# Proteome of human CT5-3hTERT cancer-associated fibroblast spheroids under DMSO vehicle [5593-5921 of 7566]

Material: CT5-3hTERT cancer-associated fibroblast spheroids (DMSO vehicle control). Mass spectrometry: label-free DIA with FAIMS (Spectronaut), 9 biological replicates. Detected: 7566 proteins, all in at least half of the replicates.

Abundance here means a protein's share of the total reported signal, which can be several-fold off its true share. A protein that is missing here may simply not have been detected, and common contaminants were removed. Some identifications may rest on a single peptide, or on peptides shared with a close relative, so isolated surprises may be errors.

SMIM20: 5.4 ppm; ARHGEF28: 5.4 ppm; ERMP1: 5.4 ppm; FDFT1: 5.4 ppm; AP4B1: 5.4 ppm; USP9Y: 5.4 ppm; ERCC4: 5.4 ppm; CEP170B: 5.4 ppm; TFE3: 5.4 ppm; ORC1: 5.4 ppm; TMEM120A: 5.4 ppm; STXBP4: 5.4 ppm; ACTMAP: 5.4 ppm; KAT5: 5.4 ppm; RHBDD1: 5.4 ppm; DTD1: 5.4 ppm; LENG8: 5.3 ppm; GFER: 5.3 ppm; ATG101: 5.3 ppm; MAX: 5.3 ppm; PRR14: 5.3 ppm; MRPL22: 5.3 ppm; ADGRA2: 5.3 ppm; ZNF512B: 5.3 ppm; UEVLD: 5.3 ppm; TNRC6B: 5.3 ppm; TTC13: 5.3 ppm; CAMLG: 5.3 ppm; ACP3: 5.3 ppm.
TCP11L1: 5.3 ppm; KATNB1: 5.3 ppm; MVB12A: 5.3 ppm; MED20: 5.3 ppm; GUCY1B1: 5.3 ppm; MATN2: 5.3 ppm; ZFYVE1: 5.3 ppm; NME4: 5.3 ppm; IRS2: 5.3 ppm; SLC7A6: 5.3 ppm; PHF8: 5.3 ppm; NUDT18: 5.3 ppm; SRP19: 5.3 ppm; RAB3B: 5.2 ppm; PARP10: 5.2 ppm; RHOBTB3: 5.2 ppm; EVI5: 5.2 ppm; BAG5: 5.2 ppm; SLC4A2: 5.2 ppm; CALCOCO1: 5.2 ppm; GUF1: 5.2 ppm; ALKBH4: 5.2 ppm; NUDT3: 5.2 ppm; ZNG1C/ZNG1E/ZNG1B/…: 5.2 ppm; CDK16: 5.2 ppm; ARHGAP29: 5.2 ppm; SPIRE1: 5.2 ppm; TTL: 5.2 ppm; MCTP2: 5.2 ppm.
UACA: 5.2 ppm; RSBN1: 5.2 ppm; SSR3: 5.2 ppm; DYNC2H1: 5.2 ppm; FBXO21: 5.2 ppm; MDN1: 5.2 ppm; CHCHD7: 5.2 ppm; RNLS: 5.2 ppm; CABLES1: 5.2 ppm; NINJ1: 5.2 ppm; DLL4: 5.2 ppm; APAF1: 5.2 ppm; TAF6: 5.2 ppm; NSRP1: 5.1 ppm; NFASC: 5.1 ppm; DGAT1: 5.1 ppm; SERF2: 5.1 ppm; ACSS1: 5.1 ppm; ATPAF2: 5.1 ppm; ZBTB20: 5.1 ppm; KANSL3: 5.1 ppm; GORAB: 5.1 ppm; TRPM4: 5.1 ppm; NCOA7: 5.1 ppm; PYGO2: 5.1 ppm; MARF1: 5.1 ppm; VSTM4: 5.1 ppm; PLEKHA3: 5.1 ppm; DSTYK: 5.1 ppm.
TRPT1: 5.1 ppm; ERF: 5.1 ppm; HGH1: 5.1 ppm; MAN1B1: 5.1 ppm; KAT2A: 5.1 ppm; HLCS: 5.1 ppm; LTBR: 5.1 ppm; SBF2: 5.1 ppm; TNFAIP3: 5 ppm; SNX19: 5 ppm; CRTC2: 5 ppm; SMURF1: 5 ppm; CYHR1: 5 ppm; VARS2: 5 ppm; NHSL3: 5 ppm; DCAF10: 5 ppm; BLTP2: 5 ppm; NEDD4L: 5 ppm; MARK3: 5 ppm; SDC4: 5 ppm; SUFU: 5 ppm; RFC3: 5 ppm; ARHGAP22: 5 ppm; DPP8: 5 ppm; TRIM24: 5 ppm; NHSL1: 5 ppm; RPUSD4: 5 ppm; STARD13: 5 ppm; TRIM38: 5 ppm.
MAT1A: 5 ppm; RPP21: 5 ppm; MED4: 5 ppm; MEGF8: 5 ppm; ARL6: 5 ppm; PARS2: 4.9 ppm; ERCC2: 4.9 ppm; CLEC11A: 4.9 ppm; CD70: 4.9 ppm; BBS4: 4.9 ppm; FAM136A: 4.9 ppm; E2F4: 4.9 ppm; IFT52: 4.9 ppm; FBXW11: 4.9 ppm; CMTM6: 4.9 ppm; TATDN2: 4.9 ppm; WNT5B: 4.9 ppm; PLCB4: 4.9 ppm; TVP23C/TVP23B: 4.9 ppm; SLU7: 4.9 ppm; KLHL26: 4.9 ppm; MAGED1: 4.9 ppm; SMIM11: 4.9 ppm; UHRF2: 4.9 ppm; TERF1: 4.9 ppm; UXS1: 4.9 ppm; SLC38A1: 4.9 ppm; ALG10/ALG10B: 4.9 ppm; RAD1: 4.9 ppm.
B9D1: 4.9 ppm; SLC38A9: 4.9 ppm; SKP1: 4.9 ppm; RC3H1: 4.9 ppm; SAP30: 4.8 ppm; ULK3: 4.8 ppm; ATXN3: 4.8 ppm; RIOX2: 4.8 ppm; PRICKLE2: 4.8 ppm; TEX2: 4.8 ppm; UBAP2: 4.8 ppm; DMD: 4.8 ppm; PDK4: 4.8 ppm; TPRA1: 4.8 ppm; NSUN5: 4.8 ppm; FBXO3: 4.8 ppm; WDR41: 4.8 ppm; FBXL17: 4.8 ppm; TYK2: 4.8 ppm; DNER: 4.8 ppm; TAF9: 4.8 ppm; TNIP1: 4.8 ppm; ANKIB1: 4.8 ppm; PRDM15: 4.8 ppm; PBK: 4.8 ppm; DTX2: 4.8 ppm; DHX35: 4.8 ppm; DCAF5: 4.8 ppm; TYW1: 4.8 ppm.
GALNT10: 4.8 ppm; ARNT: 4.8 ppm; MTCL2: 4.8 ppm; POMT2: 4.8 ppm; EPC2: 4.7 ppm; NCAPG: 4.7 ppm; CCNH: 4.7 ppm; XIAP: 4.7 ppm; GANC: 4.7 ppm; N4BP1: 4.7 ppm; ZNF280C: 4.7 ppm; RNF141: 4.7 ppm; PLEKHF2: 4.7 ppm; LRRC1: 4.7 ppm; DCAF16: 4.7 ppm; SRPX: 4.7 ppm; ZFYVE26: 4.7 ppm; RNF121: 4.7 ppm; CBS: 4.7 ppm; DTWD1: 4.7 ppm; LMBRD2: 4.7 ppm; TLK2: 4.7 ppm; CHI3L1: 4.7 ppm; CHMP5: 4.7 ppm; IFT140: 4.7 ppm; AK9: 4.7 ppm; USP40: 4.7 ppm; ARMCX4: 4.7 ppm; HEATR6: 4.7 ppm.
WDR35: 4.7 ppm; ENGASE: 4.7 ppm; MED24: 4.7 ppm; PHF23: 4.7 ppm; ARHGEF18: 4.7 ppm; TTC21B: 4.7 ppm; NAB1: 4.7 ppm; CNPY4: 4.7 ppm; PID1: 4.7 ppm; KAT8: 4.7 ppm; TSPAN14: 4.7 ppm; FAM8A1: 4.7 ppm; POP7: 4.7 ppm; MRPL51: 4.7 ppm; CTDSPL2: 4.7 ppm; PIK3CB: 4.7 ppm; RNASE7: 4.7 ppm; LYRM7: 4.6 ppm; FBRS: 4.6 ppm; C9orf72: 4.6 ppm; AAR2: 4.6 ppm; WDR4: 4.6 ppm; DDHD1: 4.6 ppm; REEP4: 4.6 ppm; SPHK2: 4.6 ppm; PMF1: 4.6 ppm; SHROOM1: 4.6 ppm; POF1B: 4.6 ppm; CRYBG3: 4.6 ppm.
KIAA0930: 4.6 ppm; ZNF24: 4.6 ppm; TM2D2: 4.6 ppm; C7orf25: 4.6 ppm; BTD: 4.6 ppm; YJU2B: 4.6 ppm; EPDR1: 4.6 ppm; CCDC126: 4.6 ppm; NPRL3: 4.6 ppm; STEAP1: 4.6 ppm; MTERF3: 4.6 ppm; MAP3K5: 4.6 ppm; PHKB: 4.6 ppm; DVL2: 4.6 ppm; PLEKHM2: 4.6 ppm; MCOLN1: 4.6 ppm; MBD3: 4.6 ppm; FZD6: 4.6 ppm; SPG11: 4.6 ppm; MRM1: 4.6 ppm; FOSL2: 4.5 ppm; CPA4: 4.5 ppm; KIF3A: 4.5 ppm; DGKE: 4.5 ppm; SMG7: 4.5 ppm; POLG2: 4.5 ppm; PPP4R4: 4.5 ppm; MSI2: 4.5 ppm; PLD2: 4.5 ppm.
FGFR1: 4.5 ppm; TMEM129: 4.5 ppm; TMEM223: 4.5 ppm; CADM1: 4.5 ppm; POGLUT2: 4.5 ppm; EDNRA: 4.5 ppm; HLA-E: 4.5 ppm; ABHD4: 4.5 ppm; ABLIM1: 4.5 ppm; TMEM119: 4.5 ppm; KCTD18: 4.5 ppm; FPGT: 4.5 ppm; BACC1: 4.5 ppm; SMYD5: 4.5 ppm; INSR: 4.5 ppm; TRAPPC14: 4.5 ppm; ZCCHC24: 4.5 ppm; POLRMT: 4.5 ppm; MDC1: 4.5 ppm; TMCO3: 4.5 ppm; CRABP2: 4.5 ppm; TUT4: 4.5 ppm; CUEDC2: 4.5 ppm; ITGA6: 4.4 ppm; PRKRIP1: 4.4 ppm; MCUB: 4.4 ppm; WWC3: 4.4 ppm; SFXN2: 4.4 ppm; RNGTT: 4.4 ppm.
MBD1: 4.4 ppm; NFX1: 4.4 ppm; EDRF1: 4.4 ppm; SLC25A28: 4.4 ppm; FZD2: 4.4 ppm; TRMU: 4.4 ppm; NECTIN1: 4.4 ppm; CCDC43: 4.4 ppm; COA7: 4.4 ppm; CHPF: 4.4 ppm; GLB1L: 4.4 ppm; NCKIPSD: 4.4 ppm; CEP350: 4.4 ppm; AGGF1: 4.4 ppm; SLC36A1: 4.4 ppm; HAL: 4.4 ppm; NF2: 4.4 ppm; MAN1A2: 4.4 ppm; BIN3: 4.4 ppm; LCMT2: 4.4 ppm; DDX59: 4.4 ppm; DYNLL2: 4.4 ppm; TRIM46: 4.4 ppm; CHKB: 4.4 ppm; ARID3A: 4.4 ppm; NUDT12: 4.4 ppm; PHKA1: 4.4 ppm; STK26: 4.4 ppm; PTX3: 4.4 ppm.
SLC35C2: 4.4 ppm; ACTR6: 4.4 ppm; RETREG2: 4.4 ppm; CD276: 4.4 ppm; MITD1: 4.4 ppm; PEDS1: 4.3 ppm; DNAJC14: 4.3 ppm; PLEKHA4: 4.3 ppm; HELZ: 4.3 ppm; HERPUD2: 4.3 ppm.